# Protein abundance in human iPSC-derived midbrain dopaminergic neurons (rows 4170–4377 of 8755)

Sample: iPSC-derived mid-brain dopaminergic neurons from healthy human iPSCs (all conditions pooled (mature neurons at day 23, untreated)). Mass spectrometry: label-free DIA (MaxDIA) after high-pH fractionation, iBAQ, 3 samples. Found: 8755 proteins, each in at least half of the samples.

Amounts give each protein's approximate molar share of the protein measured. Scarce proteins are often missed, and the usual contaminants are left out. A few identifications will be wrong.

| rank | gene | accession | name | abundance (ppm) |
| --- | --- | --- | --- | --- |
| 4170 | PELO | Q9BRX2 | Protein pelota homolog | 26 |
| 4171 | MON2 | Q7Z3U7 | Protein MON2 homolog | 26 |
| 4172 | YIPF3 | Q9GZM5 | Protein YIPF3 | 26 |
| 4173 | GRAMD1A | Q96CP6 | Protein Aster-A | 26 |
| 4174 | RRM2B | Q7LG56 | Ribonucleoside-diphosphate reductase subunit M2 B | 26 |
| 4175 | PTPRA | P18433 | Receptor-type tyrosine-protein phosphatase alpha | 26 |
| 4176 | MCM5 | P33992 | DNA replication licensing factor MCM5 | 26 |
| 4177 | RGS12 | O14924 | Regulator of G-protein signaling 12 | 26 |
| 4178 | RPS6KA5 | O75582 | Ribosomal protein S6 kinase alpha-5 | 26 |
| 4179 | CCNY | Q8ND76 | Cyclin-Y | 26 |
| 4180 | SMARCAD1 | Q9H4L7 | SWI/SNF-related matrix-associated actin-dependent regulator of chromatin subfamily A containing DEAD/H box 1 | 26 |
| 4181 | EFNB2 | P52799 | Ephrin-B2 | 26 |
| 4182 | SHOX2 | O60902 | Short stature homeobox protein 2 | 26 |
| 4183 | PNMA8A | Q86V59 | Paraneoplastic antigen-like protein 8A | 26 |
| 4184 | CCZ1B/CCZ1 | P86790 | Vacuolar fusion protein CCZ1 homolog B | 26 |
| 4185 | DHX8 | Q14562 | ATP-dependent RNA helicase DHX8 | 26 |
| 4186 | ATN1 | P54259 | Atrophin-1 | 26 |
| 4187 | DAGLB | Q8NCG7 | Diacylglycerol lipase-beta | 26 |
| 4188 | GGCX | P38435 | Vitamin K-dependent gamma-carboxylase | 26 |
| 4189 | PCDHB5 | Q9Y5E4 | Protocadherin beta-5 | 26 |
| 4190 | DIMT1 | Q9UNQ2 | Dimethyladenosine transferase | 26 |
| 4191 | MAP3K7 | O43318 | Mitogen-activated protein kinase kinase kinase 7 | 26 |
| 4192 | CLSTN1 | O94985 | Calsyntenin-1 | 26 |
| 4193 | RAPGEF2 | Q9Y4G8 | Rap guanine nucleotide exchange factor 2 | 26 |
| 4194 | SDC1 | P18827 | Syndecan-1 | 26 |
| 4195 | FAM171A1 | Q5VUB5 | Protein FAM171A1 | 26 |
| 4196 | C11orf54 | Q9H0W9 | Ester hydrolase C11orf54 | 26 |
| 4197 | MRPS17 | Q9Y2R5 | Small ribosomal subunit protein uS17m | 26 |
| 4198 | VPS33A | Q96AX1 | Vacuolar protein sorting-associated protein 33A | 26 |
| 4199 | TBC1D9B | Q66K14 | TBC1 domain family member 9B | 26 |
| 4200 | UBE4B | O95155 | Ubiquitin conjugation factor E4 B | 26 |
| 4201 | GRK5 | P34947 | G protein-coupled receptor kinase 5 | 26 |
| 4202 | SRSF12 | Q8WXF0 | Serine/arginine-rich splicing factor 12 | 26 |
| 4203 | ANKRD17 | O75179 | Ankyrin repeat domain-containing protein 17 | 26 |
| 4204 | TLN1 | Q9Y490 | Talin-1 | 26 |
| 4205 | SLC35C1 | Q96A29 | GDP-fucose transporter 1 | 26 |
| 4206 | TMEM163 | Q8TC26 | Transmembrane protein 163 | 26 |
| 4207 | DSP | P15924 | Desmoplakin | 26 |
| 4208 | ATXN3 | P54252 | Ataxin-3 | 26 |
| 4209 | EARS2 | Q5JPH6 | Nondiscriminating glutamyl-tRNA synthetase EARS2, mitochondrial | 26 |
| 4210 | IMP4 | Q96G21 | U3 small nucleolar ribonucleoprotein protein IMP4 | 26 |
| 4211 | TOMM5 | Q8N4H5 | Mitochondrial import receptor subunit TOM5 homolog | 26 |
| 4212 | PLXNA3 | P51805 | Plexin-A3 | 26 |
| 4213 | FGF2 | P09038 | Fibroblast growth factor 2 | 26 |
| 4214 | PRPSAP1 | Q14558 | Phosphoribosyl pyrophosphate synthase-associated protein 1 | 26 |
| 4215 | DNAAF10 | Q96MX6 | Dynein axonemal assembly factor 10 | 26 |
| 4216 | UPRT | Q96BW1 | Uracil phosphoribosyltransferase homolog | 26 |
| 4217 | CACHD1 | Q5VU97 | VWFA and cache domain-containing protein 1 | 26 |
| 4218 | LEFTY2/LEFTY1 | O00292 | Left-right determination factor 2 | 26 |
| 4219 | MGAT5 | Q09328 | Alpha-1,6-mannosylglycoprotein 6-beta-N-acetylglucosaminyltransferase A | 26 |
| 4220 | FAT3 | Q8TDW7 | Protocadherin Fat 3 | 26 |
| 4221 | RANBP9 | Q96S59 | Ran-binding protein 9 | 26 |
| 4222 | PRDM10 | Q9NQV6 | PR domain zinc finger protein 10 | 26 |
| 4223 | CORO2A | Q92828 | Coronin-2A | 26 |
| 4224 | AHDC1 | Q5TGY3 | Transcription factor Gibbin | 26 |
| 4225 | TTC19 | Q6DKK2 | Tetratricopeptide repeat protein 19, mitochondrial | 26 |
| 4226 | AVL9 | Q8NBF6 | Late secretory pathway protein AVL9 homolog | 26 |
| 4227 | CDK5RAP1 | Q96SZ6 | Mitochondrial tRNA methylthiotransferase CDK5RAP1 | 26 |
| 4228 | NXPH2/NXPH1 | O95156 | Neurexophilin-2 | 26 |
| 4229 | EPB41L2 | O43491 | Band 4.1-like protein 2 | 26 |
| 4230 | WDR91 | A4D1P6 | WD repeat-containing protein 91 | 26 |
| 4231 | MAVS | Q7Z434 | Mitochondrial antiviral-signaling protein | 26 |
| 4232 | NUP43 | Q8NFH3 | Nucleoporin Nup43 | 26 |
| 4233 | MLYCD | O95822 | Malonyl-CoA decarboxylase, mitochondrial | 26 |
| 4234 | GALE | Q14376 | UDP-glucose 4-epimerase | 26 |
| 4235 | HAX1 | O00165 | HCLS1-associated protein X-1 | 26 |
| 4236 | ST8SIA1 | Q92185 | Alpha-N-acetylneuraminide alpha-2,8-sialyltransferase | 26 |
| 4237 | TRAF3 | Q13114 | TNF receptor-associated factor 3 | 26 |
| 4238 | KRI1 | Q8N9T8 | Protein KRI1 homolog | 26 |
| 4239 | SMCR8 | Q8TEV9 | Guanine nucleotide exchange protein SMCR8 | 25 |
| 4240 | NRN1 | Q9NPD7 | Neuritin | 25 |
| 4241 | CCDC43 | Q96MW1 | Coiled-coil domain-containing protein 43 | 25 |
| 4242 | CPT1C | Q8TCG5 | Palmitoyl thioesterase CPT1C | 25 |
| 4243 | ACBD7 | Q8N6N7 | Acyl-CoA-binding domain-containing protein 7 | 25 |
| 4244 | IKBKG | Q9Y6K9 | NF-kappa-B essential modulator | 25 |
| 4245 | PXMP2 | Q9NR77 | Peroxisomal membrane protein 2 | 25 |
| 4246 | DTX4 | Q9Y2E6 | E3 ubiquitin-protein ligase DTX4 | 25 |
| 4247 | NOS1 | P29475 | Nitric oxide synthase 1 | 25 |
| 4248 | SLC25A44 | Q96H78 | Solute carrier family 25 member 44 | 25 |
| 4249 | DDX28 | Q9NUL7 | Probable ATP-dependent RNA helicase DDX28 | 25 |
| 4250 | SCPEP1 | Q9HB40 | Retinoid-inducible serine carboxypeptidase | 25 |
| 4251 | MEPCE | Q7L2J0 | 7SK snRNA methylphosphate capping enzyme | 25 |
| 4252 | AKT3 | Q9Y243 | RAC-gamma serine/threonine-protein kinase | 25 |
| 4253 | DNPEP | Q9ULA0 | Aspartyl aminopeptidase | 25 |
| 4254 | TBC1D23 | Q9NUY8 | TBC1 domain family member 23 | 25 |
| 4255 | NIBAN2 | Q96TA1 | Protein Niban 2 | 25 |
| 4256 | TNKS | O95271 | Poly [ADP-ribose] polymerase tankyrase-1 | 25 |
| 4257 | CBX4 | O00257 | E3 SUMO-protein ligase CBX4 | 25 |
| 4258 | CDC123 | O75794 | Translation initiation factor eIF2 assembly protein | 25 |
| 4259 | DLG1 | Q12959 | Disks large homolog 1 | 25 |
| 4260 | LMTK3 | Q96Q04 | Serine/threonine-protein kinase LMTK3 | 25 |
| 4261 | ABHD17B | Q5VST6 | Alpha/beta hydrolase domain-containing protein 17B | 25 |
| 4262 | KAT2A | Q92830 | Histone acetyltransferase KAT2A | 25 |
| 4263 | PEX3 | P56589 | Peroxisomal biogenesis factor 3 | 25 |
| 4264 | SLC30A5 | Q8TAD4 | Proton-coupled zinc antiporter SLC30A5 | 25 |
| 4265 | DERPC | P0CG12 | Decreased expression in renal and prostate cancer protein | 25 |
| 4266 | PHIP | Q8WWQ0 | PH-interacting protein | 25 |
| 4267 | FAHD2A | Q96GK7 | Oxaloacetate tautomerase FAHD2A, mitochondrial | 25 |
| 4268 | ELFN1 | P0C7U0 | Protein ELFN1 | 25 |
| 4269 | MCM2 | P49736 | DNA replication licensing factor MCM2 | 25 |
| 4270 | ST8SIA3 | O43173 | Alpha-N-acetylneuraminate alpha-2,8-sialyltransferase ST8SIA3 | 25 |
| 4271 | RSBN1 | Q5VWQ0 | Lysine-specific demethylase 9 | 25 |
| 4272 | DACH1 | Q9UI36 | Dachshund homolog 1 | 25 |
| 4273 | VAMP4 | O75379 | Vesicle-associated membrane protein 4 | 25 |
| 4274 | MCM9 | Q9NXL9 | DNA helicase MCM9 | 25 |
| 4275 | TRIM26 | Q12899 | Tripartite motif-containing protein 26 | 25 |
| 4276 | COL4A2 | P08572 | Collagen alpha-2(IV) chain | 25 |
| 4277 | CYP20A1 | Q6UW02 | Cytochrome P450 20A1 | 25 |
| 4278 | STK33 | Q9BYT3 | Serine/threonine-protein kinase 33 | 25 |
| 4279 | CUEDC2 | Q9H467 | CUE domain-containing protein 2 | 25 |
| 4280 | NACAD | O15069 | NAC-alpha domain-containing protein 1 | 25 |
| 4281 | TTYH1 | Q9H313 | Protein tweety homolog 1 | 25 |
| 4282 | SCAI | Q8N9R8 | Protein SCAI | 25 |
| 4283 | NR2C2 | P49116 | Nuclear receptor subfamily 2 group C member 2 | 25 |
| 4284 | C6orf89 | Q6UWU4 | Bombesin receptor-activated protein C6orf89 | 25 |
| 4285 | WWOX | Q9NZC7 | WW domain-containing oxidoreductase | 25 |
| 4286 | ZMIZ2 | Q8NF64 | Zinc finger MIZ domain-containing protein 2 | 25 |
| 4287 | CTSL | P07711 | Procathepsin L | 25 |
| 4288 | P4HTM | Q9NXG6 | Transmembrane prolyl 4-hydroxylase | 25 |
| 4289 | SLC12A6 | Q9UHW9 | Solute carrier family 12 member 6 | 25 |
| 4290 | SDSL | Q96GA7 | Serine dehydratase-like | 25 |
| 4291 | PDK3 | Q15120 | [Pyruvate dehydrogenase (acetyl-transferring)] kinase isozyme 3, mitochondrial | 25 |
| 4292 | IRX5 | P78411 | Iroquois-class homeodomain protein IRX-5 | 25 |
| 4293 | NLE1 | Q9NVX2 | Notchless protein homolog 1 | 25 |
| 4294 | FRMD4A | Q9P2Q2 | FERM domain-containing protein 4A | 25 |
| 4295 | TCTN3 | Q6NUS6 | Tectonic-3 | 25 |
| 4296 | PCDHA4/PCDHA9/PCDHA7 | Q9UN74 | Protocadherin alpha-4 | 25 |
| 4297 | CDKN1C | P49918 | Cyclin-dependent kinase inhibitor 1C | 25 |
| 4298 | GAB2 | Q9UQC2 | GRB2-associated-binding protein 2 | 25 |
| 4299 | MAIP1 | Q8WWC4 | m-AAA protease-interacting protein 1, mitochondrial | 25 |
| 4300 | CUL4A | Q13619 | Cullin-4A | 25 |
| 4301 | HECA | Q9UBI9 | Headcase protein homolog | 25 |
| 4302 | PRR3 | P79522 | Proline-rich protein 3 | 25 |
| 4303 | ATP8A2 | Q9NTI2 | Phospholipid-transporting ATPase IB | 25 |
| 4304 | MIA3 | Q5JRA6 | Transport and Golgi organization protein 1 homolog | 25 |
| 4305 | CRTAC1 | Q9NQ79 | Cartilage acidic protein 1 | 25 |
| 4306 | MSRB2 | Q9Y3D2 | Methionine-R-sulfoxide reductase B2, mitochondrial | 25 |
| 4307 | BROX | Q5VW32 | BRO1 domain-containing protein BROX | 25 |
| 4308 | PLCB3 | Q01970 | 1-phosphatidylinositol 4,5-bisphosphate phosphodiesterase beta-3 | 25 |
| 4309 | COX18 | Q8N8Q8 | Cytochrome c oxidase assembly protein COX18, mitochondrial | 25 |
| 4310 | DHX40 | Q8IX18 | Probable ATP-dependent RNA helicase DHX40 | 25 |
| 4311 | DMWD | Q09019 | Dystrophia myotonica WD repeat-containing protein | 25 |
| 4312 | AACS | Q86V21 | Acetoacetyl-CoA synthetase | 25 |
| 4313 | GLE1 | Q53GS7 | mRNA export factor GLE1 | 25 |
| 4314 | TXNDC9 | O14530 | Thioredoxin domain-containing protein 9 | 25 |
| 4315 | ANKRD13A | Q8IZ07 | Ankyrin repeat domain-containing protein 13A | 25 |
| 4316 | RAB1B | Q9H0U4 | Ras-related protein Rab-1B | 25 |
| 4317 | GMEB1 | Q9Y692 | Glucocorticoid modulatory element-binding protein 1 | 25 |
| 4318 | KDM1B | Q8NB78 | Lysine-specific histone demethylase 2 | 25 |
| 4319 | ZMAT2 | Q96NC0 | Zinc finger matrin-type protein 2 | 25 |
| 4320 | FKRP | Q9H9S5 | Ribitol 5-phosphate transferase FKRP | 25 |
| 4321 | GABARAPL1 | Q9H0R8 | Gamma-aminobutyric acid receptor-associated protein-like 1 | 25 |
| 4322 | GCLM | P48507 | Glutamate--cysteine ligase regulatory subunit | 25 |
| 4323 | ARL6IP4 | Q66PJ3 | ADP-ribosylation factor-like protein 6-interacting protein 4 | 25 |
| 4324 | GATB | O75879 | Glutamyl-tRNA(Gln) amidotransferase subunit B, mitochondrial | 25 |
| 4325 | PCBD1 | P61457 | Pterin-4-alpha-carbinolamine dehydratase | 25 |
| 4326 | METAP2 | P50579 | Methionine aminopeptidase 2 | 25 |
| 4327 | ZC3HAV1 | Q7Z2W4 | Zinc finger CCCH-type antiviral protein 1 | 25 |
| 4328 | TMED3 | Q9Y3Q3 | Transmembrane emp24 domain-containing protein 3 | 25 |
| 4329 | RAB2B | Q8WUD1 | Ras-related protein Rab-2B | 25 |
| 4330 | NHERF1 | O14745 | Na(+)/H(+) exchange regulatory cofactor NHE-RF1 | 25 |
| 4331 | TUBGCP2 | Q9BSJ2 | Gamma-tubulin complex component 2 | 25 |
| 4332 | CFC1/CFC1B | P0CG37 | Cryptic protein | 25 |
| 4333 | EPHB3 | P54753 | Ephrin type-B receptor 3 | 25 |
| 4334 | SRBD1 | Q8N5C6 | S1 RNA-binding domain-containing protein 1 | 25 |
| 4335 | NUMB | P49757 | Protein numb homolog | 25 |
| 4336 | ARRDC1 | Q8N5I2 | Arrestin domain-containing protein 1 | 25 |
| 4337 | FAM120C | Q9NX05 | Constitutive coactivator of PPAR-gamma-like protein 2 | 25 |
| 4338 | CEMIP | Q8WUJ3 | Cell migration-inducing and hyaluronan-binding protein | 25 |
| 4339 | FGD4 | Q96M96 | FYVE, RhoGEF and PH domain-containing protein 4 | 25 |
| 4340 | ULBP3 | Q9BZM4 | UL16-binding protein 3 | 25 |
| 4341 | BCKDK | O14874 | Branched-chain alpha-ketoacid dehydrogenase kinase | 25 |
| 4342 | MON1A | Q86VX9 | Vacuolar fusion protein MON1 homolog A | 25 |
| 4343 | PHF14 | O94880 | PHD finger protein 14 | 25 |
| 4344 | CES2 | O00748 | Cocaine esterase | 25 |
| 4345 | DNLZ | Q5SXM8 | DNL-type zinc finger protein | 25 |
| 4346 | ABCG1 | P45844 | ATP-binding cassette sub-family G member 1 | 25 |
| 4347 | NRBP1 | F8W6G1 | Nuclear receptor-binding protein | 25 |
| 4348 | CAPN7 | Q9Y6W3 | Calpain-7 | 25 |
| 4349 | UPF3B | Q9BZI7 | Regulator of nonsense transcripts 3B | 24 |
| 4350 | VIRMA | Q69YN4 | Protein virilizer homolog | 24 |
| 4351 | RNASEH2C | Q8TDP1 | Ribonuclease H2 subunit C | 24 |
| 4352 | AGAP2 | Q99490 | Arf-GAP with GTPase, ANK repeat and PH domain-containing protein 2 | 24 |
| 4353 | PDF | Q9HBH1 | Peptide deformylase, mitochondrial | 24 |
| 4354 | DDX24 | Q9GZR7 | ATP-dependent RNA helicase DDX24 | 24 |
| 4355 | AMFR | Q9UKV5 | E3 ubiquitin-protein ligase AMFR | 24 |
| 4356 | NIFK | Q9BYG3 | MKI67 FHA domain-interacting nucleolar phosphoprotein | 24 |
| 4357 | PLEKHA5 | Q9HAU0 | Pleckstrin homology domain-containing family A member 5 | 24 |
| 4358 | ARHGAP12 | Q8IWW6 | Rho GTPase-activating protein 12 | 24 |
| 4359 | DVL2 | O14641 | Segment polarity protein dishevelled homolog DVL-2 | 24 |
| 4360 | MTHFD2 | P13995 | Bifunctional methylenetetrahydrofolate dehydrogenase/cyclohydrolase, mitochondrial | 24 |
| 4361 | OSBPL11 | Q9BXB4 | Oxysterol-binding protein-related protein 11 | 24 |
| 4362 | PXN | P49023 | Paxillin | 24 |
| 4363 | PHC2 | Q8IXK0 | Polyhomeotic-like protein 2 | 24 |
| 4364 | THTPA | Q9BU02 | Thiamine-triphosphatase | 24 |
| 4365 | YEATS4 | O95619 | YEATS domain-containing protein 4 | 24 |
| 4366 | UBR5 | O95071 | E3 ubiquitin-protein ligase UBR5 | 24 |
| 4367 | MRPL23 | Q16540 | Large ribosomal subunit protein uL23m | 24 |
| 4368 | WASF3 | Q9UPY6 | Actin-binding protein WASF3 | 24 |
| 4369 | STX4 | Q12846 | Syntaxin-4 | 24 |
| 4370 | NAA40 | Q86UY6 | N-alpha-acetyltransferase 40 | 24 |
| 4371 | BICD2 | Q8TD16 | Protein bicaudal D homolog 2 | 24 |
| 4372 | CLCC1 | Q96S66 | Chloride channel CLIC-like protein 1 | 24 |
| 4373 | WDR26 | Q9H7D7 | WD repeat-containing protein 26 | 24 |
| 4374 | GOLGA1 | Q92805 | Golgin subfamily A member 1 | 24 |
| 4375 | RAPGEF1 | Q13905 | Rap guanine nucleotide exchange factor 1 | 24 |
| 4376 | TELO2 | Q9Y4R8 | Telomere length regulation protein TEL2 homolog | 24 |
| 4377 | MAK16 | Q9BXY0 | Protein MAK16 homolog | 24 |